Title: Metabolites identified in colon of chow-fed mice gavaged with labeled amino acid–conjugated cholic acids

Mice on a normal chow diet were given an oral gavage of one of three isotopically labeled bile acids: cholic acid conjugated to leucine, phenylalanine or tyrosine. These amino acid–conjugated bile acids are made by gut bacteria. Colon tissue was collected and analysed by untargeted LC-MS/MS, with compounds named by matching fragment spectra to reference libraries.

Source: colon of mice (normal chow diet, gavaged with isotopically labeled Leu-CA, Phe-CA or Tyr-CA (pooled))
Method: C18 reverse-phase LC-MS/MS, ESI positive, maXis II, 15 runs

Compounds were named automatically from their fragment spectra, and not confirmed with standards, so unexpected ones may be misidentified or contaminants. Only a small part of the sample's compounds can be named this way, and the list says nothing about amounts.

Tryptophan: found in 15 of 15 runs; Tyrosine: found in 15 of 15 runs; Phenylalanine: found in 7 of 15 runs; Histidine: found in 3 of 15 runs; 12-Ketolithocholic acid: found in 2 of 15 runs; Phosphocholine: found in 2 of 15 runs.

Tryptophan and tyrosine were matched in every colon sample. 12-Ketolithocholic acid, a secondary bile acid formed by gut bacteria, was also named. Library matching recognises mainly unlabeled reference compounds, so the gavaged labeled conjugates themselves would not be expected to appear among these names.